== isw-1 (Chromatin-remodeling complex ATPase chain isw-1), Caenorhabditis elegans [P41877] ==

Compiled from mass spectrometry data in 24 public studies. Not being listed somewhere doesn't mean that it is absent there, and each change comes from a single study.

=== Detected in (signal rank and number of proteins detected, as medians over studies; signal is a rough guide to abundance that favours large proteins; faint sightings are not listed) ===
young adult; #970 of 5200 (2 studies, 760 to 1200)
whole animal; #1300 of 5000 (3 studies, 1100 to 1900)
whole worm; #750 of 1400 (1 study)
gravid adult; #1500 of 3400 (1 study)
whole organism; #1900 of 4100 (6 studies, 1400 to 2300)
gonad; #1500 of 2500 (1 study)
L4 larva; #2500 of 6000 (1 study)
whole body; #2900 of 5200 (6 studies, 370 to 3300)

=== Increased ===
single whole adult Caenorhabditis elegans worms | adult day 10 vs adult day 1 | 1.6x (n=10)
single whole adult Caenorhabditis elegans worms | adult day 10 vs adult day 5 | 1.7x (n=10)
insoluble protein aggregates from Caenorhabditis elegans | day 6 vs day 0, wild type | 2.1x (n=3)
whole adult C. elegans worms | day 15 vs day 1 of adulthood, wild type | 1.5x (n=4)
whole adult Caenorhabditis elegans worms fed E. coli HT115 | adult day 12 vs adult day 2, both control RNAi | 1.6x (n=5)
1-day-old adult Caenorhabditis elegans sek-1 mutant worms | cisplatin (300 ug/ml, 6 h) vs untreated, in sek-1 mutants | 1.4x (n=4)

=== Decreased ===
soluble fraction of lysate from non-synchronized hsp-17 deletion Caenorhabditis elegans heated at 37 °C | added Hsp17 vs no added chaperone | 4.8x (n=4)
soluble fraction of lysate from non-synchronized hsp-17 deletion Caenorhabditis elegans heated at 37 °C | added Sip1 vs no added chaperone | 3.1x (n=4)
whole adult C. elegans worms | daf-2(e1370) vs wild type, both at day 15 of adulthood | 1.8x (n=4)

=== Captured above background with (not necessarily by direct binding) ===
streptavidin pull-downs of biotinylated proteins from whole Caenorhabditis elegans animals | DAF-16::TurboID pull-down in daf-2(e1370) vs control line pull-down | 35x (n=3)